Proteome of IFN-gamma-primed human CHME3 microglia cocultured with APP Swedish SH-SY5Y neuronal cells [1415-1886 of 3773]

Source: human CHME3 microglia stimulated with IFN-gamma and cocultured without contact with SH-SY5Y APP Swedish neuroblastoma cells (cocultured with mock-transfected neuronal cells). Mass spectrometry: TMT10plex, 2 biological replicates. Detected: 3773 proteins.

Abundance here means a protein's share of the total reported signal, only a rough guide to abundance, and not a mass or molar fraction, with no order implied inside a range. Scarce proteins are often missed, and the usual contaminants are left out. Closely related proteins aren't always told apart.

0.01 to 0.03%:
Gene name	Protein id	Description
A0A087WSV8	A0A087WSV8	Nucleobindin 2, isoform CRA_b
A0A0J9YXB3	A0A0J9YXB3	Uncharacterized protein
AACS	Q86V21	Acetoacetyl-CoA synthetase
ABCB7	A0A087WW65	ATP-binding cassette sub-family B member 7, mitochondrial
ACAD9	Q9H845	Complex I assembly factor ACAD9, mitochondrial
ACBD3	Q9H3P7	Golgi resident protein GCP60
ACTR10	Q9NZ32	Actin-related protein 10
ADNP	Q9H2P0	Activity-dependent neuroprotector homeobox protein
ADSS2	P30520	Adenylosuccinate synthetase isozyme 2
AFF4	Q9UHB7	AF4/FMR2 family member 4
AGK	E9PC15	Acylglycerol kinase, mitochondrial
AHCYL1	O43865	S-adenosylhomocysteine hydrolase-like protein 1
AK1	P00568	Adenylate kinase isoenzyme 1
AK3	Q9UIJ7	GTP:AMP phosphotransferase AK3, mitochondrial
AKAP12	Q02952	A-kinase anchor protein 12
AKR7A2	H3BLU7	Aflatoxin B1 aldehyde reductase member 2
ALDH1B1	P30837	Aldehyde dehydrogenase X, mitochondrial
ALDH5A1	C9J8Q5	Succinate-semialdehyde dehydrogenase, mitochondrial
ALKBH5	Q6P6C2	RNA demethylase ALKBH5
ANAPC1	Q9H1A4	Anaphase-promoting complex subunit 1
ANKFY1	Q9P2R3	Rabankyrin-5
ANKLE2	Q86XL3	Ankyrin repeat and LEM domain-containing protein 2
ANXA1	P04083	Annexin A1
AP1M1	E7ENJ6	AP-1 complex subunit mu-1
AP2A2	A0A0G2JQM1	AP-2 complex subunit alpha-2
AP3B1	O00203	AP-3 complex subunit beta-1
API5	Q9BZZ5	Apoptosis inhibitor 5
ARFGAP1	F8VWH9	ADP-ribosylation factor GTPase-activating protein 1
ARFIP2	A0A087X1E4	Arfaptin-2
ARHGAP17	Q68EM7	Rho GTPase-activating protein 17
ARID1A	O14497	AT-rich interactive domain-containing protein 1A
ARMC8	Q8IUR7	Armadillo repeat-containing protein 8
ARPC5L	Q9BPX5	Actin-related protein 2/3 complex subunit 5-like protein
AS3MT	Q9HBK9	Arsenite methyltransferase
ASL	P04424	Argininosuccinate lyase
ATP13A1	Q9HD20	Endoplasmic reticulum transmembrane helix translocase
ATP1B3	C9J6S2	Sodium/potassium-transporting ATPase subunit beta-3
ATP5F1C	P36542	ATP synthase F(1) complex subunit gamma, mitochondrial
ATP6V1D	G3V559	V-type proton ATPase subunit D
ATP6V1G1	O75348	V-type proton ATPase subunit G 1
ATXN10	Q9UBB4	Ataxin-10
B4GAT1	O43505	Beta-1,4-glucuronyltransferase 1
BAG2	O95816	BAG family molecular chaperone regulator 2
BANF1	O75531	Barrier-to-autointegration factor
BCAR1	P56945	Breast cancer anti-estrogen resistance protein 1
BIRC6	Q9NR09	Dual E2 ubiquitin-conjugating enzyme/E3 ubiquitin-protein ligase BIRC6
BMS1	Q14692	Ribosome biogenesis protein BMS1 homolog
BOD1L1	Q8NFC6	Biorientation of chromosomes in cell division protein 1-like 1
BOLA2	Q9H3K6	BolA-like protein 2
BPNT1	O95861	3'(2'),5'-bisphosphate nucleotidase 1
BSG	P35613	Basigin
BTAF1	A0A0A0MTH9	TATA-binding protein-associated factor 172
BYSL	Q13895	Bystin
CALU	O43852	Calumenin
CAMSAP1	Q5T5Y3	Calmodulin-regulated spectrin-associated protein 1
CAPN1	P07384	Calpain-1 catalytic subunit
CBFB	Q13951	Core-binding factor subunit beta
CBX1	B5MD17	Chromobox protein homolog 1
CCDC22	O60826	Coiled-coil domain-containing protein 22
CCDC50	Q8IVM0	Coiled-coil domain-containing protein 50
CCDC51	Q96ER9	Mitochondrial potassium channel
CDK5RAP3	Q96JB5	CDK5 regulatory subunit-associated protein 3
CDKN2A	A0A0A0MRI0	Cyclin-dependent kinase inhibitor 2A
CDS2	O95674	Phosphatidate cytidylyltransferase 2
CEMIP2	Q9UHN6	Cell surface hyaluronidase CEMIP2
CENPB	P07199	Major centromere autoantigen B
CENPH	B3KVZ3	Centromere protein H
CEP131	Q9UPN4	Centrosomal protein of 131 kDa
CETN3	E5RJF8	Centrin-3
CKAP2	Q8WWK9	Cytoskeleton-associated protein 2
CLASP2	A0A0U1RQI6	CLIP-associating protein 2
CLINT1	Q14677	Clathrin interactor 1
CMAS	Q8NFW8	N-acylneuraminate cytidylyltransferase
CMTR1	Q8N1G2	Cap-specific mRNA (nucleoside-2'-O-)-methyltransferase 1
CNOT2	F8VRS8	CCR4-NOT transcription complex subunit 2
COG4	J3KNI1	Conserved oligomeric Golgi complex subunit 4
COL6A1	A0A087X0S5	Collagen alpha-1(VI) chain
COMMD8	Q9NX08	COMM domain-containing protein 8
COMP	G3XAP6	Cartilage oligomeric matrix protein
COPS2	P61201	COP9 signalosome complex subunit 2
COPS7B	A0A087X1P5	COP9 signalosome complex subunit 7b
CORO1A	P31146	Coronin-1A
CORO7	A0A0A6YYL4	Coronin
CPSF3	G5E9W3	Cleavage and polyadenylation specific factor 3, 73kDa, isoform CRA_b
CRYZ	Q08257	Quinone oxidoreductase
CS	A0A0C4DGI3	Citrate synthase
CTNNBL1	A0A087WUB9	Beta-catenin-like protein 1
CTSA	P10619	Lysosomal protective protein
CTSB	P07858	Cathepsin B
CUL5	Q93034	Cullin-5
DAG1	Q14118	Dystroglycan 1
DBI	P07108	Acyl-CoA-binding protein
DCBLD2	Q96PD2	Discoidin, CUB and LCCL domain-containing protein 2
DDI2	Q5TDH0	Protein DDI1 homolog 2
DDX50	Q9BQ39	ATP-dependent RNA helicase DDX50
DIDO1	Q9BTC0	Death-inducer obliterator 1
DNAJB11	Q9UBS4	DnaJ homolog subfamily B member 11
DNAJC3	Q13217	DnaJ homolog subfamily C member 3
DNPEP	E7ETB3	Aspartyl aminopeptidase
DOP1B	Q9Y3R5	Protein DOP1B
DTX3L	Q8TDB6	E3 ubiquitin-protein ligase DTX3L
DYSF	O75923	Dysferlin
EARS2	H3BTB7	Probable glutamate--tRNA ligase, mitochondrial
EBNA1BP2	H7C2Q8	EBNA1 binding protein 2, isoform CRA_d
EFHD2	Q96C19	EF-hand domain-containing protein D2
EGFR	E9PFD7	Receptor protein-tyrosine kinase
EHBP1	Q8NDI1	EH domain-binding protein 1
EIF2AK2	P19525	Interferon-induced, double-stranded RNA-activated protein kinase
EIF3M	Q7L2H7	Eukaryotic translation initiation factor 3 subunit M
EIF4E	P06730	Eukaryotic translation initiation factor 4E
EIF5A	I3L397	Eukaryotic translation initiation factor 5A
EIF6	P56537	Eukaryotic translation initiation factor 6
ELOB	Q15370	Elongin-B
EML4	B5MBZ0	Echinoderm microtubule-associated protein-like 4
ENSA	A6NMQ3	Alpha-endosulfine
ERAL1	O75616	GTPase Era, mitochondrial
ERO1A	Q96HE7	ERO1-like protein alpha
ESD	P10768	S-formylglutathione hydrolase
ESYT1	Q9BSJ8	Extended synaptotagmin-1
EXOC1	Q9NV70	Exocyst complex component 1
EXOC5	A0A0A0MSI8	Exocyst complex component 5
EXOC7	A0A0A0MSB8	Exocyst complex component 7
EXOC8	Q8IYI6	Exocyst complex component 8
EXOSC1	B1AMU4	Exosome complex component CSL4
EXOSC9	Q06265	Exosome complex component RRP45
FARP1	C9JME2	FERM, RhoGEF and pleckstrin domain-containing protein 1
FBLN1	P23142	Fibulin-1
FDFT1	E9PNM1	Squalene synthase
FIP1L1	Q6UN15	Pre-mRNA 3'-end-processing factor FIP1
FKBP10	Q96AY3	Peptidyl-prolyl cis-trans isomerase FKBP10
FKBP3	Q00688	Peptidyl-prolyl cis-trans isomerase FKBP3
FKBP8	Q14318	Peptidyl-prolyl cis-trans isomerase FKBP8
FLAD1	Q8NFF5	FAD synthase
FUBP3	Q96I24	Far upstream element-binding protein 3
FXR2	P51116	RNA-binding protein FXR2
G3BP2	Q9UN86	Ras GTPase-activating protein-binding protein 2
GALNT3	C9J2C3	Polypeptide N-acetylgalactosaminyltransferase 3
GAP43	P17677	Neuromodulin
GATAD2A	Q86YP4	Transcriptional repressor p66-alpha
GATAD2B	A0A0U1RRM1	Transcriptional repressor p66-beta
GBP5	E7ETN8	Guanylate-binding protein 5
GDI2	P50395	Rab GDP dissociation inhibitor beta
GIT1	A0A0C4DGN6	ARF GTPase-activating protein GIT1
GLO1	Q04760	Lactoylglutathione lyase
GLS	O94925	Glutaminase kidney isoform, mitochondrial
GNA11	P29992	Guanine nucleotide-binding protein subunit alpha-11
GNAS	P63092	Guanine nucleotide-binding protein G(s) subunit alpha isoforms short
GNL3	Q9BVP2	Guanine nucleotide-binding protein-like 3
GNS	F6S8M0	N-acetylglucosamine-6-sulfatase
GPATCH4	Q5T3I0	G patch domain-containing protein 4
GPATCH8	Q9UKJ3	G patch domain-containing protein 8
GPD1L	Q8N335	Glycerol-3-phosphate dehydrogenase 1-like protein
GPRIN1	Q7Z2K8	G protein-regulated inducer of neurite outgrowth 1
GRB2	P62993	Growth factor receptor-bound protein 2
GRPEL1	Q9HAV7	GrpE protein homolog 1, mitochondrial
GRSF1	F5H5I6	G-rich sequence factor 1
GTF2F2	P13984	General transcription factor IIF subunit 2
H1-0	P07305	Histone H1.0
HAGH	H3BPK3	Hydroxyacylglutathione hydrolase, mitochondrial
HDAC2	Q92769	Histone deacetylase 2
HEXIM1	O94992	Protein HEXIM1
HIBCH	A0A087WXI1	3-hydroxyisobutyryl-CoA hydrolase, mitochondrial
HMBS	F5H226	Porphobilinogen deaminase
HMGB2	P26583	High mobility group protein B2
HMGN1	A6NL93	Non-histone chromosomal protein HMG-14
HSD17B12	Q53GQ0	Very-long-chain 3-oxoacyl-CoA reductase
HSDL2	Q6YN16	Hydroxysteroid dehydrogenase-like protein 2
HSPA4L	E9PDE8	Heat shock 70 kDa protein 4L
HSPBP1	Q9NZL4	Hsp70-binding protein 1
IFIT3	O14879	Interferon-induced protein with tetratricopeptide repeats 3
IKBKG	A0A087X1B1	NF-kappa-B essential modulator
ILVBL	A1L0T0	2-hydroxyacyl-CoA lyase 2
IMPDH2	H0Y4R1	Inosine-5'-monophosphate dehydrogenase 2
INPPL1	O15357	Phosphatidylinositol 3,4,5-trisphosphate 5-phosphatase 2
INTS1	Q8N201	Integrator complex subunit 1
INTS7	Q9NVH2	Integrator complex subunit 7
IQGAP3	F2Z2E2	Ras GTPase-activating-like protein IQGAP3
IRF2BP1	Q8IU81	Interferon regulatory factor 2-binding protein 1
IRF3	M0QYT9	Interferon regulatory factor 3
ISG15	A0A096LNZ9	Ubiquitin-like protein ISG15
ISYNA1	Q9NPH2	Inositol-3-phosphate synthase 1
ITGA3	P26006	Integrin alpha-3
KHDRBS1	Q07666	KH domain-containing, RNA-binding, signal transduction-associated protein 1
KIF15	Q9NS87	Kinesin-like protein KIF15
KIF2A	O00139	Kinesin-like protein KIF2A
KIFBP	Q96EK5	KIF-binding protein
KIN	O60870	DNA/RNA-binding protein KIN17
KLC2	Q9H0B6	Kinesin light chain 2
KNTC1	P50748	Kinetochore-associated protein 1
KPNA1	C9JYI4	Importin subunit alpha-5
KRI1	Q8N9T8	Protein KRI1 homolog
KRT8	P05787	Keratin, type II cytoskeletal 8
LAMP1	P11279	Lysosome-associated membrane glycoprotein 1
LARP7	Q4G0J3	La-related protein 7
LEMD2	Q8NC56	LEM domain-containing protein 2
LIG1	F5GZ28	DNA ligase
LIMD2	J3QQM5	LIM domain-containing protein 2
LMAN2	Q12907	Vesicular integral-membrane protein VIP36
LNPEP	Q9UIQ6	Leucyl-cystinyl aminopeptidase
LPP	Q93052	Lipoma-preferred partner
LRRC40	Q9H9A6	Leucine-rich repeat-containing protein 40
LRRFIP1	Q32MZ4	Leucine-rich repeat flightless-interacting protein 1
LRRFIP2	Q9Y608	Leucine-rich repeat flightless-interacting protein 2
LSG1	Q9H089	Large subunit GTPase 1 homolog
LSM14A	Q8ND56	Protein LSM14 homolog A
LUZP1	Q86V48	Leucine zipper protein 1
LZTFL1	Q9NQ48	Leucine zipper transcription factor-like protein 1
MAD1L1	Q9Y6D9	Mitotic spindle assembly checkpoint protein MAD1
MAGED1	Q9Y5V3	Melanoma-associated antigen D1
MAIP1	Q8WWC4	m-AAA protease-interacting protein 1, mitochondrial
MAP3K7	O43318	Mitogen-activated protein kinase kinase kinase 7
MAP7D1	Q3KQU3	MAP7 domain-containing protein 1
MAPRE2	Q15555	Microtubule-associated protein RP/EB family member 2
MDK	E9PLM6	Midkine
MED1	Q15648	Mediator of RNA polymerase II transcription subunit 1
MED17	Q9NVC6	Mediator of RNA polymerase II transcription subunit 17
METAP2	F8VQZ7	Methionine aminopeptidase 2
MIF4GD	A9UHW6	MIF4G domain-containing protein
MLEC	F5H1S8	Malectin
MLF2	Q15773	Myeloid leukemia factor 2
MLH1	H0Y818	DNA mismatch repair protein Mlh1
MMUT	P22033	Methylmalonyl-CoA mutase, mitochondrial
MON2	Q7Z3U7	Protein MON2 homolog
MORF4L2	Q15014	Mortality factor 4-like protein 2
MPHOSPH10	O00566	U3 small nucleolar ribonucleoprotein protein MPP10
MRPL17	Q9NRX2	Large ribosomal subunit protein bL17m
MRPL19	P49406	Large ribosomal subunit protein bL19m
MRPL43	Q8N983	Large ribosomal subunit protein mL43
MRPL47	Q9HD33	Large ribosomal subunit protein uL29m
MRPS5	P82675	Small ribosomal subunit protein uS5m
MT-CO2	P00403	Cytochrome c oxidase subunit 2
MTAP	Q13126	S-methyl-5'-thioadenosine phosphorylase
MTHFD2	P13995	Bifunctional methylenetetrahydrofolate dehydrogenase/cyclohydrolase, mitochondrial
MTOR	P42345	Serine/threonine-protein kinase mTOR
MVP	Q14764	Major vault protein
MYDGF	Q969H8	Myeloid-derived growth factor
MYO18A	A0A0D9SFK2	Unconventional myosin-XVIIIa
NAE1	Q13564	NEDD8-activating enzyme E1 regulatory subunit
NAGK	H7C3G9	N-acetyl-D-glucosamine kinase
NARS	K7EIU7	Asparagine--tRNA ligase, cytoplasmic
NCAM1	A0A087WTE4	Neural cell adhesion molecule 1
NCAPG2	H0Y6U5	Condensin-2 complex subunit G2
NCAPH	Q15003	Condensin complex subunit 2
NCKAP1	Q9Y2A7	Nck-associated protein 1
NDUFA2	O43678	NADH dehydrogenase [ubiquinone] 1 alpha subcomplex subunit 2
NDUFA4	O00483	Cytochrome c oxidase subunit NDUFA4
NDUFA9	Q16795	NADH dehydrogenase [ubiquinone] 1 alpha subcomplex subunit 9, mitochondrial
NDUFAF2	Q8N183	NADH dehydrogenase [ubiquinone] 1 alpha subcomplex assembly factor 2
NDUFS1	B4DJ81	NADH-ubiquinone oxidoreductase 75 kDa subunit, mitochondrial
NDUFS3	O75489	NADH dehydrogenase [ubiquinone] iron-sulfur protein 3, mitochondrial
NECTIN2	Q92692	Nectin-2
NEMF	G3V5V3	Nuclear export mediator factor NEMF
NEPRO	Q6NW34	Nucleolus and neural progenitor protein
NGDN	H0YJ17	Neuroguidin
NHLRC2	Q8NBF2	NHL repeat-containing protein 2
NIPBL	Q6KC79	Nipped-B-like protein
NKTR	P30414	NK-tumor recognition protein
NOL11	Q9H8H0	Nucleolar protein 11
NOL6	Q9H6R4	Nucleolar protein 6
NOSIP	A0A075B6F9	Nitric oxide synthase-interacting protein
NPLOC4	Q8TAT6	Nuclear protein localization protein 4 homolog
NPTN	Q9UFM8	Neuroplastin
NSRP1	A0A024QZ33	Coiled-coil domain containing 55, isoform CRA_a
NT5C2	P49902	Cytosolic purine 5'-nucleotidase
NUDCD3	Q8IVD9	NudC domain-containing protein 3
NUDT2	P50583	Bis(5'-nucleosyl)-tetraphosphatase [asymmetrical]
NUDT21	O43809	Cleavage and polyadenylation specificity factor subunit 5
NUP133	Q8WUM0	Nuclear pore complex protein Nup133
NUP160	Q12769	Nuclear pore complex protein Nup160
NUP54	Q7Z3B4	Nucleoporin p54
NUP58	H7BYF2	Nucleoporin p58/p45
OGT	O15294	UDP-N-acetylglucosamine--peptide N-acetylglucosaminyltransferase 110 kDa subunit
P3H1	H7C2W6	Prolyl 3-hydroxylase 1
PAIP1	Q9H074	Polyadenylate-binding protein-interacting protein 1
PATL1	Q86TB9	Protein PAT1 homolog 1
PBXIP1	Q96AQ6	Pre-B-cell leukemia transcription factor-interacting protein 1
PCBP1	Q15365	Poly(rC)-binding protein 1
PCM1	Q15154	Pericentriolar material 1 protein
PCYT1A	C9J050	Choline-phosphate cytidylyltransferase A
PDHX	O00330	Pyruvate dehydrogenase protein X component, mitochondrial
PDLIM1	O00151	PDZ and LIM domain protein 1
PDXDC1	Q6P996	Pyridoxal-dependent decarboxylase domain-containing protein 1
PELP1	C9JFV4	Proline-, glutamic acid- and leucine-rich protein 1
PEPD	P12955	Xaa-Pro dipeptidase
PEX19	P40855	Peroxisomal biogenesis factor 19
PFDN2	Q9UHV9	Prefoldin subunit 2
PGRMC2	O15173	Membrane-associated progesterone receptor component 2
PHF14	O94880	PHD finger protein 14
PHF6	A0A0D9SGE8	PHD finger protein 6
PHPT1	Q9NRX4	14 kDa phosphohistidine phosphatase
PIN1	K7EMU7	Peptidylprolyl isomerase
PLOD2	E7ETU9	Procollagen-lysine,2-oxoglutarate 5-dioxygenase 2
PLRG1	O43660	Pleiotropic regulator 1
PMPCB	G3V0E4	Mitochondrial-processing peptidase subunit beta
PNKP	A0A0D9SFL2	Bifunctional polynucleotide phosphatase/kinase
PNPT1	Q8TCS8	Polyribonucleotide nucleotidyltransferase 1, mitochondrial
POGLUT2	Q6UW63	Protein O-glucosyltransferase 2
POLDIP3	F6VRR5	Polymerase delta-interacting protein 3
POLR1A	B9ZVN9	DNA-directed RNA polymerase subunit
POLR1E	Q9GZS1	DNA-directed RNA polymerase I subunit RPA49
PPFIA1	Q13136	Liprin-alpha-1
PPIL1	Q9Y3C6	Peptidyl-prolyl cis-trans isomerase-like 1
PPM1A	P35813	Protein phosphatase 1A
PPP1CA	P62136	Serine/threonine-protein phosphatase PP1-alpha catalytic subunit
PPP1CB	P62140	Serine/threonine-protein phosphatase PP1-beta catalytic subunit
PPP2R1B	P30154	Serine/threonine-protein phosphatase 2A 65 kDa regulatory subunit A beta isoform
PPP5C	H0YDU8	Serine/threonine-protein phosphatase
PPP6C	O00743	Serine/threonine-protein phosphatase 6 catalytic subunit
PPWD1	Q96BP3	Peptidylprolyl isomerase domain and WD repeat-containing protein 1
PRDX4	H7C3T4	Peroxiredoxin-4
PRDX6	P30041	Peroxiredoxin-6
PREP	P48147	Prolyl endopeptidase
PRIM2	P49643	DNA primase large subunit
PRKAG1	F8VYY9	5'-AMP-activated protein kinase subunit gamma-1
PRKCD	Q05655	Protein kinase C delta type
PRKCDBP	E9PIE3	Protein kinase C delta-binding protein
PRMT5	O14744	Protein arginine N-methyltransferase 5
PSAP	C9JIZ6	Prosaposin
PSMB8	P28062	Proteasome subunit beta type-8
PSME3	K7ESG5	Proteasome activator complex subunit 3
PSMG1	O95456	Proteasome assembly chaperone 1
PSPC1	Q8WXF1	Paraspeckle component 1
PTPN23	Q9H3S7	Tyrosine-protein phosphatase non-receptor type 23
PTTG1IP	A8MZH8	Pituitary tumor-transforming gene 1 protein-interacting protein
PWP1	Q13610	Periodic tryptophan protein 1 homolog
PYCARD	Q9ULZ3	Apoptosis-associated speck-like protein containing a CARD
PYM1	Q9BRP8	Partner of Y14 and mago
QNG1	Q5T6V5	Queuosine 5'-phosphate N-glycosylase/hydrolase
QPRT	Q15274	Nicotinate-nucleotide pyrophosphorylase [carboxylating]
QSOX2	A0A087X176	Sulfhydryl oxidase
RAB14	P61106	Ras-related protein Rab-14
RAB18	Q9NP72	Ras-related protein Rab-18
RAB1B	Q9H0U4	Ras-related protein Rab-1B
RAB21	Q9UL25	Ras-related protein Rab-21
RAB2A	P61019	Ras-related protein Rab-2A
RAB35	F5H157	Ras-related protein Rab-35
RAD18	Q9NS91	E3 ubiquitin-protein ligase RAD18
RAE1	P78406	mRNA export factor RAE1
RALA	H7C3P7	Ras-related protein Ral-A
RAP2B	P61225	Ras-related protein Rap-2b
RAVER1	A0A087WZ13	Ribonucleoprotein PTB-binding 1
RBM15	A0A087WWP4	Putative RNA-binding protein 15
RBM39	Q14498	RNA-binding protein 39
RBMX2	A0A087WUI1	RNA-binding motif protein, X-linked 2
RBMXL1	Q96E39	RNA binding motif protein, X-linked-like-1
RCN1	Q15293	Reticulocalbin-1
RDH11	Q8TC12	Retinol dehydrogenase 11
RECQL	P46063	ATP-dependent DNA helicase Q1
RFC1	P35251	Replication factor C subunit 1
RFTN1	G3XAJ6	Raft-linking protein, isoform CRA_c
RNF114	A0A096LNV3	E3 ubiquitin-protein ligase RNF114
RNF214	Q8ND24	RING finger protein 214
RPL11	P62913	Large ribosomal subunit protein uL5
RPL21	P46778	Large ribosomal subunit protein eL21
RPL36	Q9Y3U8	Large ribosomal subunit protein eL36
RPL9	H0Y9V9	60S ribosomal protein L9
RPRD1A	Q96P16	Regulation of nuclear pre-mRNA domain-containing protein 1A
RPRD1B	Q9NQG5	Regulation of nuclear pre-mRNA domain-containing protein 1B
RPS12	P25398	Small ribosomal subunit protein eS12
RPS14	P62263	Small ribosomal subunit protein uS11
RPS29	A0A087WTT6	40S ribosomal protein S29
RPS6KA3	P51812	Ribosomal protein S6 kinase alpha-3
RRAS2	A0A0C4DGH2	Ras-related protein R-Ras2
RRP1B	Q14684	Ribosomal RNA processing protein 1 homolog B
RRP7BP	Q9NSQ0	Putative ribosomal RNA-processing protein 7 homolog B
RRP8	O43159	Ribosomal RNA-processing protein 8
RTN4	F8W914	Reticulon
RUVBL2	Q9Y230	RuvB-like 2
RWDD1	E5RGQ3	RWD domain-containing protein 1
SAP30BP	J3QLH3	SAP30-binding protein
SAR1A	H0Y5E8	GTP-binding protein SAR1a
SARM1	Q6SZW1	NAD(+) hydrolase SARM1
SCAMP1	O15126	Secretory carrier-associated membrane protein 1
SCCPDH	Q8NBX0	Saccharopine dehydrogenase-like oxidoreductase
SCD	O00767	Stearoyl-CoA desaturase
SCYL1	A0A0A0MQX4	N-terminal kinase-like protein
SCYL2	A0A0U1RQQ9	SCY1-like protein 2
SDHB	P21912	Succinate dehydrogenase [ubiquinone] iron-sulfur subunit, mitochondrial
SEC13	A0A0C4DFR6	Protein SEC13 homolog
SEC16A	F1T0I1	Protein transport protein Sec16A
SEC24D	O94855	Protein transport protein Sec24D
SEC63	Q9UGP8	Translocation protein SEC63 homolog
SEPT8	A0A087X142	Septin-8
SERBP1	Q8NC51	SERPINE1 mRNA-binding protein 1
SERPINE1	P05121	Plasminogen activator inhibitor 1
SFSWAP	Q12872	Splicing factor, suppressor of white-apricot homolog
SFXN1	Q9H9B4	Sideroflexin-1
SH3PXD2B	A1X283	SH3 and PX domain-containing protein 2B
SIN3A	Q96ST3	Paired amphipathic helix protein Sin3a
SIRT1	Q96EB6	NAD-dependent protein deacetylase sirtuin-1
SKIC3	Q6PGP7	Superkiller complex protein 3
SLBP	E7EUV9	Histone RNA hairpin-binding protein
SMAD2	B7Z5N5	Mothers against decapentaplegic homolog
SMARCE1	B4DGM3	SWI/SNF-related matrix-associated actin-dependent regulator of chromatin subfamily E member 1
SNRNP40	Q96DI7	U5 small nuclear ribonucleoprotein 40 kDa protein
SNW1	Q13573	SNW domain-containing protein 1
SPECC1	Q5M775	Cytospin-B
SPTLC2	O15270	Serine palmitoyltransferase 2
SRM	P19623	Spermidine synthase
SRP14	H0YLA2	Signal recognition particle 14 kDa protein
SRP9	P49458	Signal recognition particle 9 kDa protein
SRPK1	Q96SB4	SRSF protein kinase 1
SRSF5	Q13243	Serine/arginine-rich splicing factor 5
SSR3	C9J365	Translocon-associated protein subunit gamma
STAG2	Q8N3U4	Cohesin subunit SA-2
STAU1	A0A087X1A5	Double-stranded RNA-binding protein Staufen homolog 1
STK24	B4DR80	Serine/threonine-protein kinase 24
STT3A	P46977	Dolichyl-diphosphooligosaccharide--protein glycosyltransferase subunit STT3A
STX3	A0A0C4DGE4	Syntaxin-3
STX8	Q9UNK0	Syntaxin-8
SUGP2	M0R2Z9	SURP and G-patch domain-containing protein 2
SUPT4H1	P63272	Transcription elongation factor SPT4
SYNGR2	O43760	Synaptogyrin-2
SYVN1	Q86TM6	E3 ubiquitin-protein ligase synoviolin
TAP1	A0A140T9T7	Antigen peptide transporter 1
TARDBP	A0A087WYY0	TAR DNA-binding protein 43
TBK1	Q9UHD2	Serine/threonine-protein kinase TBK1
TEX10	Q9NXF1	Testis-expressed protein 10
TFIP11	Q9UBB9	Tuftelin-interacting protein 11
TGFB1I1	O43294	Transforming growth factor beta-1-induced transcript 1 protein
THOC7	Q6I9Y2	THO complex subunit 7
TIAL1	Q01085	Nucleolysin TIAR
TIMM10	P62072	Mitochondrial import inner membrane translocase subunit Tim10
TJAP1	Q5JTD0	Tight junction-associated protein 1
TLK2	J3KRK0	Serine/threonine-protein kinase tousled-like 2
TMEM43	Q9BTV4	Transmembrane protein 43
TMX1	Q9H3N1	Thioredoxin-related transmembrane protein 1
TNPO3	C9J7E5	Transportin-3
TNS3	Q68CZ2	Tensin-3
TOM1	O60784	Target of Myb1 membrane trafficking protein
TP53I3	Q53FA7	Quinone oxidoreductase PIG3
TRA2B	P62995	Transformer-2 protein homolog beta
TRIM21	P19474	E3 ubiquitin-protein ligase TRIM21
TRIM56	Q9BRZ2	E3 ubiquitin-protein ligase TRIM56
TRIP10	M0R2H7	Cdc42-interacting protein 4
TRIP12	Q14669	E3 ubiquitin-protein ligase TRIP12
TRMT5	Q32P41	tRNA (guanine(37)-N(1))-methyltransferase
TTC4	O95801	Tetratricopeptide repeat protein 4
TXLNG	Q9NUQ3	Gamma-taxilin
U2AF2	P26368	Splicing factor U2AF 65 kDa subunit
UBA3	Q8TBC4	NEDD8-activating enzyme E1 catalytic subunit
UBASH3B	Q8TF42	Ubiquitin-associated and SH3 domain-containing protein B
UBE2N	P61088	Ubiquitin-conjugating enzyme E2 N
UBE2R2	Q712K3	Ubiquitin-conjugating enzyme E2 R2
USP11	G5E9A6	Ubiquitin carboxyl-terminal hydrolase 11
UTP3	Q9NQZ2	Something about silencing protein 10
VAT1	Q99536	Synaptic vesicle membrane protein VAT-1 homolog
VPS4B	O75351	Vacuolar protein sorting-associated protein 4B
VTA1	A0A087WY55	Chromosome 6 open reading frame 55, isoform CRA_b
WAPL	Q7Z5K2	Wings apart-like protein homolog
WBP11	Q9Y2W2	WW domain-binding protein 11
WDHD1	O75717	WD repeat and HMG-box DNA-binding protein 1
WDR11	Q9BZH6	WD repeat-containing protein 11
WDR45B	I3L1D0	WD repeat domain phosphoinositide-interacting protein 3
WDR61	H0YL19	WD repeat-containing protein 61
WDR75	Q8IWA0	WD repeat-containing protein 75
WDR82	Q6UXN9	WD repeat-containing protein 82
WFS1	O76024	Wolframin
WTAP	Q15007	Pre-mRNA-splicing regulator WTAP
XRN1	H7C5E4	5'-3' exoribonuclease 1
YME1L1	Q96I63	ATP-dependent zinc metalloprotease YME1L1
YTHDC1	J3QR07	YTH domain-containing protein 1
YY1	P25490	Transcriptional repressor protein YY1
ZC3H11A	E9PQ61	Zinc finger CCCH domain-containing protein 11A
ZC3H15	Q8WU90	Zinc finger CCCH domain-containing protein 15
ZC3HC1	C9J0I9	Nuclear-interacting partner of ALK
ZDHHC20	B4DRN8	Palmitoyltransferase
ZMAT2	Q96NC0	Zinc finger matrin-type protein 2
ZMPSTE24	O75844	CAAX prenyl protease 1 homolog
ZNF326	Q5BKZ1	DBIRD complex subunit ZNF326
ZNF622	Q969S3	Cytoplasmic 60S subunit biogenesis factor ZNF622
ZNF638	Q14966	Zinc finger protein 638